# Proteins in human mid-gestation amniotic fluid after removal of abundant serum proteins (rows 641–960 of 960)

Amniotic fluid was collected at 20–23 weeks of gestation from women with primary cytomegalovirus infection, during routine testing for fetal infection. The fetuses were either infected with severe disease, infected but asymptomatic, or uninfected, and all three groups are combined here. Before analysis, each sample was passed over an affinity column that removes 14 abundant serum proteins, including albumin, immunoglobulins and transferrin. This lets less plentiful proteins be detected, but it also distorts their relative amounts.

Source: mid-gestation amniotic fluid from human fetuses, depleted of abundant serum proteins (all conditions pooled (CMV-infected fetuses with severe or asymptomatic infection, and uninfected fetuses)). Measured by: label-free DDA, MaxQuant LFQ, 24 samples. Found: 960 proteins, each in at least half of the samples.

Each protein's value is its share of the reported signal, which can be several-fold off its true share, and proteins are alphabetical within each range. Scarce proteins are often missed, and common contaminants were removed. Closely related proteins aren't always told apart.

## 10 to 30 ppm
* ACP3, Prostatic acid phosphatase
* ACVR1B, Activin receptor type-1B
* ADAM12, Disintegrin and metalloproteinase domain-containing protein 12
* ADAMTS5, A disintegrin and metalloproteinase with thrombospondin motifs 5
* ANGPTL1, Angiopoietin-related protein 1
* ANGPTL6, Angiopoietin-related protein 6
* APOC1, Apolipoprotein C-I
* APOC2, Apolipoprotein C-II
* APOM, Apolipoprotein M
* ART3, Ecto-ADP-ribosyltransferase 3
* B3GNT2, N-acetyllactosaminide beta-1,3-N-acetylglucosaminyltransferase 2
* B4GAT1, Beta-1,4-glucuronyltransferase 1
* BGN, Biglycan
* BLVRB, Flavin reductase (NADPH)
* BPGM, Bisphosphoglycerate mutase
* BPNT1, 3'(2'),5'-bisphosphate nucleotidase 1
* CADM3, Cell adhesion molecule 3
* CAP1, Adenylyl cyclase-associated protein 1
* CD300A, CMRF35-like molecule 8
* CD9, CD9 antigen
* CDH3, Cadherin-3
* CEACAM7, Cell adhesion molecule CEACAM7
* CFL1, Cofilin-1
* CHGB, Secretogranin-1
* CHODL, Chondrolectin
* CNTFR, Ciliary neurotrophic factor receptor subunit alpha
* CNTN1, Contactin-1
* CNTN6, Contactin-6
* CPA4, Carboxypeptidase A4
* CPZ, Carboxypeptidase Z
* CRABP2, Cellular retinoic acid-binding protein 2
* CRISPLD2, Cysteine-rich secretory protein LCCL domain-containing 2
* CTRC, Chymotrypsin-C
* CTSA, Lysosomal protective protein
* CTSH, Pro-cathepsin H
* CYRIB, CYFIP-related Rac1 interactor B
* DDR1, Epithelial discoidin domain-containing receptor 1
* DNASE1, Deoxyribonuclease-1
* DNER, Delta and Notch-like epidermal growth factor-related receptor
* EGFR, Epidermal growth factor receptor
* EHD1, EH domain-containing protein 1
* ENOPH1, Enolase-phosphatase E1
* EPHA4, Ephrin type-A receptor 4
* EPHA7, Ephrin type-A receptor 7
* EPYC, Epiphycan
* ERAP1, Endoplasmic reticulum aminopeptidase 1
* ERP44, Endoplasmic reticulum resident protein 44
* F11R, Junctional adhesion molecule A
* FABP3, Fatty acid-binding protein, heart
* FGFR1, Fibroblast growth factor receptor 1
* FOLR2, Folate receptor beta
* GALNT7, N-acetylgalactosaminyltransferase 7
* GAPDH, Glyceraldehyde-3-phosphate dehydrogenase
* GDI1, Rab GDP dissociation inhibitor alpha
* GGT1/GGT3P/GGTLC2/…, Glutathione hydrolase 1 proenzyme
* GLG1, Golgi apparatus protein 1
* GNS, N-acetylglucosamine-6-sulfatase
* GOLIM4, Golgi integral membrane protein 4
* GOT1, Aspartate aminotransferase, cytoplasmic
* GP2, Pancreatic secretory granule membrane major glycoprotein GP2
* GPLD1, Phosphatidylinositol-glycan-specific phospholipase D
* GRB2, Growth factor receptor-bound protein 2
* GUCA2A, Guanylin
* H2BC13/H2BC14/H2BC15/…, Histone H2B type 1-L
* HEG1, Protein HEG homolog 1
* HNRNPA1L2/HNRNPA1, Heterogeneous nuclear ribonucleoprotein A1-like 2
* HNRNPCL4/HNRNPCL1/HNRNPCL3/…, Heterogeneous nuclear ribonucleoprotein C-like 4
* HNRNPK, Heterogeneous nuclear ribonucleoprotein K
* IGF2R, Cation-independent mannose-6-phosphate receptor
* IGSF1, Immunoglobulin superfamily member 1
* IL18BP, Interleukin-18-binding protein
* JAM2, Junctional adhesion molecule B
* KAZALD1, Kazal-type serine protease inhibitor domain-containing protein 1
* LAIR2, Leukocyte-associated immunoglobulin-like receptor 2
* LALBA, Alpha-lactalbumin
* LAMB2, Laminin subunit beta-2
* LAMP2, Lysosome-associated membrane glycoprotein 2
* LBP, Lipopolysaccharide-binding protein
* LGALS3, Galectin-3
* LMAN1, Protein ERGIC-53
* LMNB1, Lamin-B1
* LOXL1, Lysyl oxidase homolog 1
* LOXL3, Lysyl oxidase homolog 3
* LRP1, Prolow-density lipoprotein receptor-related protein 1
* LTF, Lactotransferrin
* MANBA, Beta-mannosidase
* MDH1, Malate dehydrogenase, cytoplasmic
* MDH2, Malate dehydrogenase, mitochondrial
* MEGF8, Multiple epidermal growth factor-like domains protein 8
* MET, Hepatocyte growth factor receptor
* MGAM, Maltase-glucoamylase
* MGAT1, Alpha-1,3-mannosyl-glycoprotein 2-beta-N-acetylglucosaminyltransferase
* MIEN1, Migration and invasion enhancer 1
* MMP19, Matrix metalloproteinase-19
* MMRN2, Multimerin-2
* MUC1, Mucin-1
* MUC2, Mucin-2
* MYL12A/MYL12B/MYL9, Myosin regulatory light chain 12A
* NCL, Nucleolin
* NECTIN3, Nectin-3
* NIBAN2, Protein Niban 2
* NPM1, Nucleophosmin
* NSFL1C, NSFL1 cofactor p47
* NUDT5, ADP-sugar pyrophosphatase
* NUTF2, Nuclear transport factor 2
* OSCAR, Osteoclast-associated immunoglobulin-like receptor
* OSMR, Oncostatin-M-specific receptor subunit beta
* OTUB1, Ubiquitin thioesterase OTUB1
* PCDH1, Protocadherin-1
* PCDH12, Protocadherin-12
* PEA15, Astrocytic phosphoprotein PEA-15
* PENK, Proenkephalin-A
* PILRA, Paired immunoglobulin-like type 2 receptor alpha
* PROC, Vitamin K-dependent protein C
* PRSS23, Serine protease 23
* PSG4, Pregnancy-specific beta-1-glycoprotein 4
* PSG7, Pregnancy-specific beta-1-glycoprotein 7
* PSMA3, Proteasome subunit alpha type-3
* PSMA5, Proteasome subunit alpha type-5
* PSMA7/PSMA8, Proteasome subunit alpha type-7
* PTPRS, Receptor-type tyrosine-protein phosphatase S
* PYCARD, Apoptosis-associated speck-like protein containing a CARD
* RCN3, Reticulocalbin-3
* RETN, Resistin
* RNH1, Ribonuclease inhibitor
* RTN4RL2, Reticulon-4 receptor-like 2
* SCARA5, Scavenger receptor class A member 5
* SCGB3A1, Secretoglobin family 3A member 1
* SDC4, Syndecan-4
* SEMA3A, Semaphorin-3A
* SERPINB9, Serpin B9
* SFTPA1/SFTPA2, Pulmonary surfactant-associated protein A1
* SIGLEC14/SIGLEC5, Sialic acid-binding Ig-like lectin 14
* ST13/ST13P4/ST13P5, Hsc70-interacting protein
* SVEP1, Sushi, von Willebrand factor type A, EGF and pentraxin domain-containing protein 1
* SYNE1, Nesprin-1
* TAC3, Tachykinin-3
* TAGLN2, Transgelin-2
* TFF1, Trefoil factor 1
* THBS2, Thrombospondin-2
* TNFRSF1A, Tumor necrosis factor receptor superfamily member 1A
* TPD52L2, Tumor protein D54
* TPT1, Translationally-controlled tumor protein
* TUBB4B/TUBB/TUBB4A/…, Tubulin beta-4B chain
* ULBP2/RAET1L/RAET1G, UL16-binding protein 2
* WDR1, WD repeat-containing protein 1
* XPNPEP2, Xaa-Pro aminopeptidase 2
* YWHAH, 14-3-3 protein eta

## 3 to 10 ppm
* ACAN, Aggrecan core protein
* ACE2, Angiotensin-converting enzyme 2
* ACTR3, Actin-related protein 3
* ADA2, Adenosine deaminase 2
* ADAMTS2, A disintegrin and metalloproteinase with thrombospondin motifs 2
* ADGRL2, Adhesion G protein-coupled receptor L2
* AKR1A1, Aldo-keto reductase family 1 member A1
* ALDH1A1, Aldehyde dehydrogenase 1A1
* ARPC2, Actin-related protein 2/3 complex subunit 2
* ASAH1, Acid ceramidase
* B3GNT7, UDP-GlcNAc:betaGal beta-1,3-N-acetylglucosaminyltransferase 7
* C1QBP, Complement component 1 Q subcomponent-binding protein, mitochondrial
* CA3, Carbonic anhydrase 3
* CAPN2, Calpain-2 catalytic subunit
* CAPZA1, F-actin-capping protein subunit alpha-1
* CAPZB, F-actin-capping protein subunit beta
* CCDC25, Coiled-coil domain-containing protein 25
* CD36, Platelet glycoprotein 4
* CD5L, CD5 antigen-like
* CD81, CD81 antigen
* CDH4, Cadherin-4
* CDHR5, Cadherin-related family member 5
* CEACAM1, Cell adhesion molecule CEACAM1
* CEL, Bile salt-activated lipase
* CELA3A, Chymotrypsin-like elastase family member 3A
* CFP, Properdin
* CHST3, Carbohydrate sulfotransferase 3
* CILP, Cartilage intermediate layer protein 1
* CKB, Creatine kinase B-type
* CLEC14A, C-type lectin domain family 14 member A
* CLTB, Clathrin light chain B
* COL16A1, Collagen alpha-1(XVI) chain
* CPE, Carboxypeptidase E
* CPPED1, Serine/threonine-protein phosphatase CPPED1
* CPXM1, Probable carboxypeptidase X1
* CPXM2, Inactive carboxypeptidase-like protein X2
* CRK, Adapter molecule crk
* CRKL, Crk-like protein
* CRP, C-reactive protein
* CTSS, Cathepsin S
* DCBLD1, Discoidin, CUB and LCCL domain-containing protein 1
* DCHS1, Protocadherin-16
* DES, Desmin
* DLST, Dihydrolipoyllysine-residue succinyltransferase component of 2-oxoglutarate dehydrogenase complex, mitochondrial
* DNAJC3, DnaJ homolog subfamily C member 3
* DPP7, Dipeptidyl peptidase 2
* ECI1, Enoyl-CoA delta isomerase 1, mitochondrial
* EIF2S2, Eukaryotic translation initiation factor 2 subunit 2
* ENPEP, Glutamyl aminopeptidase
* EPPK1, Epiplakin
* ERO1A, ERO1-like protein alpha
* ERVMER34-1, Endogenous retroviral envelope protein HEMO
* EXT1, Exostosin-1
* EXT2, Exostosin-2
* F5, Coagulation factor V
* F7, Coagulation factor VII
* FBP1, Fructose-1,6-bisphosphatase 1
* FDPS, Farnesyl pyrophosphate synthase
* FGFBP2, Fibroblast growth factor-binding protein 2
* FTH1, Ferritin heavy chain
* GAA, Lysosomal alpha-glucosidase
* GALNT5, Polypeptide N-acetylgalactosaminyltransferase 5
* GANAB, Neutral alpha-glucosidase AB
* GAP43, Neuromodulin
* GBE1, 1,4-alpha-glucan-branching enzyme
* GDA, Guanine deaminase
* GH1/GH2, Somatotropin
* GPR180, Integral membrane protein GPR180
* GPRC5A, Retinoic acid-induced protein 3
* GSS, Glutathione synthetase
* GSTT1, Glutathione S-transferase theta-1
* HEXA, Beta-hexosaminidase subunit alpha
* HMCN2, Hemicentin-2
* HMGB1/HMGB1P1, High mobility group protein B1
* HNRNPA2B1, Heterogeneous nuclear ribonucleoproteins A2/B1
* HPRT1, Hypoxanthine-guanine phosphoribosyltransferase
* HSPA13, Heat shock 70 kDa protein 13
* HTRA1, Serine protease HTRA1
* IDS, Iduronate 2-sulfatase
* IFNAR2, Interferon alpha/beta receptor 2
* IFT25, Intraflagellar transport protein 25 homolog
* IGDCC4, Immunoglobulin superfamily DCC subclass member 4
* IGHG3, Immunoglobulin heavy constant gamma 3
* ILF3, Interleukin enhancer-binding factor 3
* ITGB1, Integrin beta-1
* JPT1, Jupiter microtubule associated homolog 1
* KCTD12, BTB/POZ domain-containing protein KCTD12
* KIRREL1, Kin of IRRE-like protein 1
* KLK11, Kallikrein-11
* KLK13, Kallikrein-13
* LAMC3, Laminin subunit gamma-3
* LMNB2, Lamin-B2
* LOXL2, Lysyl oxidase homolog 2
* LOXL4, Lysyl oxidase homolog 4
* LRRFIP1, Leucine-rich repeat flightless-interacting protein 1
* MAP4, Microtubule-associated protein 4
* MATN4, Matrilin-4
* MDK, Midkine
* MGAT5, Alpha-1,6-mannosylglycoprotein 6-beta-N-acetylglucosaminyltransferase A
* MMP9, Matrix metalloproteinase-9
* MYH14, Myosin-14
* NACA, Nascent polypeptide-associated complex subunit alpha
* NAGK, N-acetyl-D-glucosamine kinase
* NAGLU, Alpha-N-acetylglucosaminidase
* NAXE, NAD(P)H-hydrate epimerase
* NCAM2, Neural cell adhesion molecule 2
* NEO1, Neogenin
* NT5E, 5'-nucleotidase
* NUCB2, Nucleobindin-2
* OAF, Out at first protein homolog
* OBP2A/OBP2B, Odorant-binding protein 2a
* OLFM4, Olfactomedin-4
* PCDH10, Protocadherin-10
* PDCD6IP, Programmed cell death 6-interacting protein
* PEBP4, Phosphatidylethanolamine-binding protein 4
* PGM1, Phosphoglucomutase-1
* PGM2, Phosphopentomutase
* PLA2G15, Lysosomal phospholipase A and acyltransferase
* PLOD2, Procollagen-lysine,2-oxoglutarate 5-dioxygenase 2
* PNP, Purine nucleoside phosphorylase
* PODXL, Podocalyxin
* PRCP, Lysosomal Pro-X carboxypeptidase
* PRSS1, Serine protease 1
* PSCA, Prostate stem cell antigen
* PSMA6, Proteasome subunit alpha type-6
* PSME2, Proteasome activator complex subunit 2
* PTPA, Serine/threonine-protein phosphatase 2A activator
* PTPRK, Receptor-type tyrosine-protein phosphatase kappa
* PZP, Pregnancy zone protein
* RAD23A, UV excision repair protein RAD23 homolog A
* RAN, GTP-binding nuclear protein Ran
* RNASE6, Ribonuclease K6
* RRBP1, Ribosome-binding protein 1
* RTN4R, Reticulon-4 receptor
* SCGB3A2, Secretoglobin family 3A member 2
* SERPINB7, Serpin B7
* SH3BGRL2, SH3 domain-binding glutamic acid-rich-like protein 2
* SOD2, Superoxide dismutase [Mn], mitochondrial
* TGOLN2, Trans-Golgi network integral membrane protein 2
* THBS3, Thrombospondin-3
* THBS4, Thrombospondin-4
* TLN1, Talin-1
* TMED7, Transmembrane emp24 domain-containing protein 7
* TMOD3, Tropomodulin-3
* TNFRSF8, Tumor necrosis factor receptor superfamily member 8
* TPD52, Tumor protein D52
* TSN, Translin
* TWF2, Twinfilin-2
* TXN2, Thioredoxin, mitochondrial
* UBE2N/UBE2NL, Ubiquitin-conjugating enzyme E2 N

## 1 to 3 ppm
* APOB, Apolipoprotein B-100
* BPIFB1, BPI fold-containing family B member 1
* BST2, Bone marrow stromal antigen 2
* CA2, Carbonic anhydrase 2
* CCDC80, Coiled-coil domain-containing protein 80
* COL21A1, Collagen alpha-1(XXI) chain
* CPQ, Carboxypeptidase Q
* FABP7, Fatty acid-binding protein, brain
* FNDC1, Fibronectin type III domain-containing protein 1
* GBA1, Lysosomal acid glucosylceramidase
* IGKC, Immunoglobulin kappa constant
* IGLC3/IGLC2/IGLC6/…, Immunoglobulin lambda constant 3
* ILF2, Interleukin enhancer-binding factor 2
* INHBA, Inhibin beta A chain
* LGALS7, Galectin-7
* LILRA3, Leukocyte immunoglobulin-like receptor subfamily A member 3
* MARCKSL1, MARCKS-related protein
* PYGL, Glycogen phosphorylase, liver form
* RDX, Radixin
* RECK, Reversion-inducing cysteine-rich protein with Kazal motifs
* SLK, STE20-like serine/threonine-protein kinase
* TF, Serotransferrin